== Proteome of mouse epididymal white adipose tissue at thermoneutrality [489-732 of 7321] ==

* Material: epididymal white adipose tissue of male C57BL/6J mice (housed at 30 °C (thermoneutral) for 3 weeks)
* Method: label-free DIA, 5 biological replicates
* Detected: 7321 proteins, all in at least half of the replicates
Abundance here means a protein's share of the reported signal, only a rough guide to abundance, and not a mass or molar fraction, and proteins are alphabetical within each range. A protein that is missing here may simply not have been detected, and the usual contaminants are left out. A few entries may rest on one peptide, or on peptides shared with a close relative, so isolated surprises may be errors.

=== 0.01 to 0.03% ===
* Abracl (Costars family protein ABRACL)
* Acadsb (Short/branched chain specific acyl-CoA dehydrogenase, mitochondrial)
* Acadvl (Very long-chain specific acyl-CoA dehydrogenase, mitochondrial)
* Acot1/Acot6/Acot5/… (Acyl-coenzyme A thioesterase 1)
* Adhfe1 (Hydroxyacid-oxoacid transhydrogenase, mitochondrial)
* Adk (Adenosine kinase)
* Ahcy (Adenosylhomocysteinase)
* Aip (AH receptor-interacting protein)
* Akr1a1 (Aldo-keto reductase family 1 member A1)
* Aldh3b2 (Aldehyde dehydrogenase family 3 member B2)
* Aldh7a1 (Alpha-aminoadipic semialdehyde dehydrogenase)
* Aldh9a1 (4-trimethylaminobutyraldehyde dehydrogenase)
* Aldob (Fructose-bisphosphate aldolase B)
* Anp32b (Acidic leucine-rich nuclear phosphoprotein 32 family member B)
* Anxa11 (Annexin A11)
* Anxa4 (Annexin A4)
* Aox3/Xdh/Aox4 (Aldehyde oxidase 3)
* Apom (Apolipoprotein M)
* Arf1/Arf2 (ADP-ribosylation factor 1)
* Arf4/Arf1/Arf5/… (ADP-ribosylation factor 4)
* Arpc3 (Actin-related protein 2/3 complex subunit 3)
* Arpc4 (Actin-related protein 2/3 complex subunit 4)
* Arpc5 (Actin-related protein 2/3 complex subunit 5)
* Asph (Aspartyl/asparaginyl beta-hydroxylase)
* Aspn (Asporin)
* Ass1 (Argininosuccinate synthase)
* Atp1a1 (Sodium/potassium-transporting ATPase subunit alpha-1)
* Atp1a3/Atp1a2/Atp1a1/… (Sodium/potassium-transporting ATPase subunit alpha-3)
* Atp1b3 (Sodium/potassium-transporting ATPase subunit beta-3)
* Atp5pb (ATP synthase peripheral stalk subunit b, mitochondrial)
* B2m (Beta-2-microglobulin)
* Bcap31 (B-cell receptor-associated protein 31)
* Blmh (Bleomycin hydrolase)
* Bphl (Serine hydrolase BPHL)
* Ca4 (Carbonic anhydrase 4)
* Calm1/Calm2/Calm3 (Calmodulin-1)
* Calu (Calumenin)
* Cap1 (Adenylyl cyclase-associated protein 1)
* Capns1/Capns2 (Calpain small subunit 1)
* Capza2 (F-actin-capping protein subunit alpha-2)
* Capzb (F-actin-capping protein subunit beta)
* Cct5 (T-complex protein 1 subunit epsilon)
* Cdh13 (Cadherin-13)
* Ces1f (Carboxylesterase 1F)
* Cfb (Complement factor B)
* Cfh (Complement factor H)
* Clic1 (Chloride intracellular channel protein 1)
* Clic4 (Chloride intracellular channel protein 4)
* Cnpy2 (Protein canopy homolog 2)
* Col18a1 (Collagen alpha-1(XVIII) chain)
* Col4a1 (Collagen alpha-1(IV) chain)
* Col5a1/Col11a1 (Collagen alpha-1(V) chain)
* Col5a2 (Collagen alpha-2(V) chain)
* Coro1b (Coronin-1B)
* Cotl1 (Coactosin-like protein)
* Cox5b (Cytochrome c oxidase subunit 5B, mitochondrial)
* Cox6a1 (Cytochrome c oxidase subunit 6A1, mitochondrial)
* Cpq (Carboxypeptidase Q)
* Cpt2 (Carnitine O-palmitoyltransferase 2, mitochondrial)
* Csad (Cysteine sulfinic acid decarboxylase)
* Cstb (Cystatin-B)
* Cttn (Src substrate cortactin)
* Cyb5b (Cytochrome b5 type B)
* Cyc1 (Cytochrome c1, heme protein, mitochondrial)
* Dctn2 (Dynactin subunit 2)
* Ddx39a/Ddx39b (ATP-dependent RNA helicase DDX39A)
* Dnpep (Aspartyl aminopeptidase)
* Dynll2 (Dynein light chain 2, cytoplasmic)
* Ehd1 (EH domain-containing protein 1)
* Elob (Elongin-B)
* Enpep (Glutamyl aminopeptidase)
* Entpd2 (Ectonucleoside triphosphate diphosphohydrolase 2)
* Epb41l2 (Band 4.1-like protein 2)
* Ermp1 (Endoplasmic reticulum metallopeptidase 1)
* Esd (S-formylglutathione hydrolase)
* F2 (Prothrombin)
* Fbln5 (Fibulin-5)
* Flnb/Flna/Flnc (Filamin-B)
* Fmo1 (Flavin-containing monooxygenase 1)
* Fn1 (Fibronectin)
* Gbp6 (Guanylate-binding protein 6)
* Gna11 (Guanine nucleotide-binding protein subunit alpha-11)
* Gnaq (Guanine nucleotide-binding protein G(q) subunit alpha)
* Got2 (Aspartate aminotransferase, mitochondrial)
* Gpd2 (Glycerol-3-phosphate dehydrogenase, mitochondrial)
* Gpt (Alanine aminotransferase 1)
* Gpx4 (Phospholipid hydroperoxide glutathione peroxidase GPX4)
* Gpx5/Gpx3 (Epididymal secretory glutathione peroxidase)
* Gstm5 (Glutathione S-transferase Mu 5)
* Gstt2 (Glutathione S-transferase theta-2)
* H1-5 (Histone H1.5)
* Hibadh (3-hydroxyisobutyrate dehydrogenase, mitochondrial)
* Hmgcs2 (Hydroxymethylglutaryl-CoA synthase, mitochondrial)
* Hnrnpa3 (Heterogeneous nuclear ribonucleoprotein A3)
* Hnrnpab (Heterogeneous nuclear ribonucleoprotein A/B)
* Hnrnph1/Hnrnph2 (Heterogeneous nuclear ribonucleoprotein H)
* Hprt1 (Hypoxanthine-guanine phosphoribosyltransferase)
* Hrg (Histidine-rich glycoprotein)
* Idh3g (Isocitrate dehydrogenase [NAD] subunit gamma 1, mitochondrial)
* Ighg2b (Immunoglobulin heavy constant gamma 2B)
* Immt (MICOS complex subunit Mic60)
* Isg15 (Ubiquitin-like protein ISG15)
* Isoc1 (Isochorismatase domain-containing protein 1)
* Kat8 (Histone acetyltransferase KAT8)
* Kpnb1 (Importin subunit beta-1)
* Krt18/Krt19/Krt15/… (Keratin, type I cytoskeletal 18)
* Krt19/Krt15/Krt14/… (Keratin, type I cytoskeletal 19)
* Lamp2 (Lysosome-associated membrane glycoprotein 2)
* Lcp1 (Plastin-2)
* Lgals3 (Galectin-3)
* Lman2 (Vesicular integral-membrane protein VIP36)
* Lrpap1 (Alpha-2-macroglobulin receptor-associated protein)
* Lypla1 (Acyl-protein thioesterase 1)
* Macroh2a1 (Core histone macro-H2A.1)
* Maob (Amine oxidase [flavin-containing] B)
* Map3k19 (Mitogen-activated protein kinase kinase kinase 19)
* Mccc1 (Methylcrotonoyl-CoA carboxylase subunit alpha, mitochondrial)
* Mccc2 (Methylcrotonoyl-CoA carboxylase beta chain, mitochondrial)
* Mpc2 (Mitochondrial pyruvate carrier 2)
* Mpp1 (55 kDa erythrocyte membrane protein)
* Myh10/Myh9 (Myosin-10)
* Myh9 (Myosin-9)
* Myl9 (Myosin regulatory light polypeptide 9)
* Nampt (Nicotinamide phosphoribosyltransferase)
* Nap1l1 (Nucleosome assembly protein 1-like 1)
* Napa (Alpha-soluble NSF attachment protein)
* Naxe (NAD(P)H-hydrate epimerase)
* Ndufa10 (NADH dehydrogenase [ubiquinone] 1 alpha subcomplex subunit 10, mitochondrial)
* Ndufa13 (NADH dehydrogenase [ubiquinone] 1 alpha subcomplex subunit 13)
* Ndufa2 (NADH dehydrogenase [ubiquinone] 1 alpha subcomplex subunit 2)
* Ndufa8 (NADH dehydrogenase [ubiquinone] 1 alpha subcomplex subunit 8)
* Ndufb5 (NADH dehydrogenase [ubiquinone] 1 beta subcomplex subunit 5, mitochondrial)
* Ndufs2 (NADH dehydrogenase [ubiquinone] iron-sulfur protein 2, mitochondrial)
* Ndufs5 (NADH dehydrogenase [ubiquinone] iron-sulfur protein 5)
* Nedd8 (Ubiquitin-like protein NEDD8)
* Nit1 (Deaminated glutathione amidase)
* Nnmt (Nicotinamide N-methyltransferase)
* Npm1 (Nucleophosmin)
* Nptn (Neuroplastin)
* Nudt5 (ADP-sugar pyrophosphatase)
* Oat (Ornithine aminotransferase, mitochondrial)
* Ogdh (2-oxoglutarate dehydrogenase complex component E1)
* Orm1 (Alpha-1-acid glycoprotein 1)
* P03987 (Ig gamma-3 chain C region)
* Pafah1b2 (Platelet-activating factor acetylhydrolase IB subunit alpha2)
* Pcbp3/Pcbp2 (Poly(rC)-binding protein 3)
* Pck1 (Phosphoenolpyruvate carboxykinase, cytosolic [GTP])
* Pdia4 (Protein disulfide-isomerase A4)
* Pgk2/Pgk1 (Phosphoglycerate kinase 2)
* Pgls (6-phosphogluconolactonase)
* Pgrmc2 (Membrane-associated progesterone receptor component 2)
* Phb2 (Prohibitin-2)
* Pnp (Purine nucleoside phosphorylase)
* Pnpla2 (Patatin-like phospholipase domain-containing protein 2)
* Pon2 (Serum paraoxonase/arylesterase 2)
* Ppp1ca/Ppp1cb/Ppp1cc (Serine/threonine-protein phosphatase PP1-alpha catalytic subunit)
* Ppp2ca (Serine/threonine-protein phosphatase 2A catalytic subunit alpha isoform)
* Ppp2cb/Ppp2ca (Serine/threonine-protein phosphatase 2A catalytic subunit beta isoform)
* Prkaca/Prkacb (cAMP-dependent protein kinase catalytic subunit alpha)
* Prkcsh (Glucosidase 2 subunit beta)
* Psat1 (Phosphoserine aminotransferase)
* Psma3 (Proteasome subunit alpha type-3)
* Psma4 (Proteasome subunit alpha type-4)
* Psma5 (Proteasome subunit alpha type-5)
* Psma6 (Proteasome subunit alpha type-6)
* Psma8/Psma7 (Proteasome subunit alpha type-8)
* Psmb2 (Proteasome subunit beta type-2)
* Psmb4 (Proteasome subunit beta type-4)
* Psmb6 (Proteasome subunit beta type-6)
* Psmb7 (Proteasome subunit beta type-7)
* Psme2 (Proteasome activator complex subunit 2)
* Ptges3 (Prostaglandin E synthase 3)
* Ptpa (Serine/threonine-protein phosphatase 2A activator)
* Pvalb (Parvalbumin alpha)
* Rab10 (Ras-related protein Rab-10)
* Rab14 (Ras-related protein Rab-14)
* Rab18 (Ras-related protein Rab-18)
* Rac1 (Ras-related C3 botulinum toxin substrate 1)
* Rack1 (Small ribosomal subunit protein RACK1)
* Rbp4 (Retinol-binding protein 4)
* Rida (2-iminobutanoate/2-iminopropanoate deaminase)
* Rnh1 (Ribonuclease inhibitor)
* Rpl10a (Large ribosomal subunit protein uL1)
* Rpl11 (Large ribosomal subunit protein uL5)
* Rpl17 (Large ribosomal subunit protein uL22)
* Rpl19 (Large ribosomal subunit protein eL19)
* Rpl23a (Large ribosomal subunit protein uL23)
* Rpl27a (Large ribosomal subunit protein uL15)
* Rpl6 (Large ribosomal subunit protein eL6)
* Rpl7 (Large ribosomal subunit protein uL30)
* Rpl7a (Large ribosomal subunit protein eL8)
* Rpl9 (Large ribosomal subunit protein uL6)
* Rpn1 (Dolichyl-diphosphooligosaccharide--protein glycosyltransferase subunit 1)
* Rps11 (Small ribosomal subunit protein uS17)
* Rps13 (Small ribosomal subunit protein uS15)
* Rps18 (Small ribosomal subunit protein uS13)
* Rps2 (Small ribosomal subunit protein uS5)
* Rps27/Rps27l (Small ribosomal subunit protein eS27)
* Rps3a (Small ribosomal subunit protein eS1)
* Rps6 (Small ribosomal subunit protein eS6)
* Rtn4 (Reticulon-4)
* S100a4 (Protein S100-A4)
* Septin2 (Septin-2)
* Septin7/Septin10 (Septin-7)
* Septin9 (Septin-9)
* Serpinb6 (Serpin B6)
* Sh3bgrl3 (SH3 domain-binding glutamic acid-rich-like protein 3)
* Slc25a10 (Mitochondrial dicarboxylate carrier)
* Slc35e3 (Solute carrier family 35 member E3)
* Slc3a2 (Amino acid transporter heavy chain SLC3A2)
* Sncb/Sncg (Beta-synuclein)
* Sod3 (Extracellular superoxide dismutase [Cu-Zn])
* Sorbs1 (Sorbin and SH3 domain-containing protein 1)
* Sord (Sorbitol dehydrogenase)
* Spr (Sepiapterin reductase)
* Sptb/Sptbn1 (Spectrin beta chain, erythrocytic)
* Sri (Sorcin)
* Ssr1 (Translocon-associated protein subunit alpha)
* Stip1 (Stress-induced-phosphoprotein 1)
* Stpg1 (O(6)-methylguanine-induced apoptosis 2)
* Sucla2 (Succinate--CoA ligase [ADP-forming] subunit beta, mitochondrial)
* Suclg1 (Succinate--CoA ligase [ADP/GDP-forming] subunit alpha, mitochondrial)
* Sult1e1 (Sulfotransferase 1E1)
* Tecr (Very-long-chain enoyl-CoA reductase)
* Tln1 (Talin-1)
* Tmed9 (Transmembrane emp24 domain-containing protein 9)
* Tmsb4x/Tmsb10 (Thymosin beta-4)
* Trap1 (Heat shock protein 75 kDa, mitochondrial)
* Trappc3 (Trafficking protein particle complex subunit 3)
* Tspo (Translocator protein)
* Tubb2a/Tubb2b (Tubulin beta-2A chain)
* Tufm (Elongation factor Tu, mitochondrial)
* Txndc17 (Thioredoxin domain-containing protein 17)
* Ube2l3 (Ubiquitin-conjugating enzyme E2 L3)
* Ugp2 (UTP--glucose-1-phosphate uridylyltransferase)
* Uqcrc2 (Cytochrome b-c1 complex subunit 2, mitochondrial)
* Usp5 (Ubiquitin carboxyl-terminal hydrolase 5)
* Vat1 (Synaptic vesicle membrane protein VAT-1 homolog)
* Vps26a (Vacuolar protein sorting-associated protein 26A)
* Vps35 (Vacuolar protein sorting-associated protein 35)
* Vwa5a (von Willebrand factor A domain-containing protein 5A)
* Xdh (Xanthine dehydrogenase/oxidase)
* Xirp2 (Xin actin-binding repeat-containing protein 2)
* Ywhah (14-3-3 protein eta)